== Plasma eicosanoids in Pirc rats fed high-dose TP-252 plus naproxen versus control diet ==

Male F344 Pirc rats, which carry an Apc mutation and develop intestinal tumours, were fed for 20 weeks either a control AIN-93G diet or a diet combining high-dose TP-252 with 200 ppm naproxen. TP-252 is a chemically stable form of the omega-3 fatty acid EPA, and naproxen is an NSAID that inhibits cyclooxygenases. The combination was the most tumour-protective regimen in the study. Plasma oxylipins were measured by targeted LC-MS/MS.

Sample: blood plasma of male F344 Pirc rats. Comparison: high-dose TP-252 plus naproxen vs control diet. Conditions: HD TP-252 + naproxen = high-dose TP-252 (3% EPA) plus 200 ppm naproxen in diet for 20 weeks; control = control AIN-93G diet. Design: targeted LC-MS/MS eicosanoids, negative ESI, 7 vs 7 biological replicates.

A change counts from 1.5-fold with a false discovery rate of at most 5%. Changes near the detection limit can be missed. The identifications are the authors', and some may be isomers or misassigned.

Of 82 compounds tested, 26 were higher and 23 lower in “HD TP-252 + naproxen” than in “control”.

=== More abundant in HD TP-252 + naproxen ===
compound	fold	replicates agreeing
PGE3	74-fold	7/7
8(9)-EpETE	32-fold	7/7
11(12)-EpETE	32-fold	7/7
RvE2	27-fold	7/7
9-HEPE	26-fold	7/7
LTB5	25-fold	7/7
12-HEPE	22-fold	7/7
5-HEPE	21-fold	7/7
Lipoxin A5	20-fold	7/7
8-HEPE	20-fold	6/6
11-HEPE	15-fold	6/6
14(15)-EpETE	15-fold	6/6
18-HEPE	14-fold	7/7
15(S)-HEPE	13-fold	7/7
Bicyclo-PGE2	10-fold	7/7
Protectin D1 n-3 DPA	9.8-fold	7/7
Maresin 1 n-3 DPA	9.4-fold	7/7
12-oxo-LTB4	7.3-fold	7/7
PGJ2	6.8-fold	6/6
15-OxoETE	4.1-fold	7/7
9-OxoOTrE	3.2-fold	7/7
Prostaglandin A2	3.1-fold	7/7
13,14-Dihydro-15-keto PGE2	2.8-fold	7/7
Resolvin D6	2.2-fold	7/7
9-OxoODE	2.2-fold	7/7

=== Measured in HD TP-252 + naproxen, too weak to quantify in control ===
name	replicates detected
PGD3	6/7

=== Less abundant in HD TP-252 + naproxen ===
molecule	fold	replicates agreeing
TXB2	9.9-fold	5/5
5-HETrE	6.8-fold	7/7
8,9-DiHETrE	6.7-fold	7/7
5,6-DiHETrE	6.2-fold	7/7
11,12-DiHETrE	5.7-fold	7/7
13(S)-HOTrE(g)	5.4-fold	7/7
15-HETE	5-fold	7/7
9-HETE	4.6-fold	7/7
8(S),15(S)-DiHETE	4.5-fold	7/7
8-HETE	4.2-fold	7/7
14,15-DiHETrE	4.1-fold	7/7
12-HETE	4-fold	7/7
11-HETE	3.8-fold	7/7
iPF-VI	3.5-fold	7/7
5-OxoETE	3.3-fold	7/7
5-HETE	3.2-fold	7/7
LXA4	2.9-fold	7/7
5(S),15(S)-DiHETE	2.8-fold	7/7
13,14-Dihydro-15-keto PGD2	2.8-fold	4/4
5(6)-EpETrE	2.6-fold	3/3
PGE2	2.4-fold	7/7
tetranor-12-HETE	2.3-fold	7/7
9,10-DiHOME	2-fold	7/7

EPA-derived mediators such as PGE3, the EpETEs, RvE2, the HEPEs and LTB5 are raised. TXB2, the stable metabolite of platelet thromboxane A2, shows the largest fall, in keeping with cyclooxygenase inhibition combined with reduced arachidonate supply. PGE2, the HETEs and the DiHETrEs are also lower.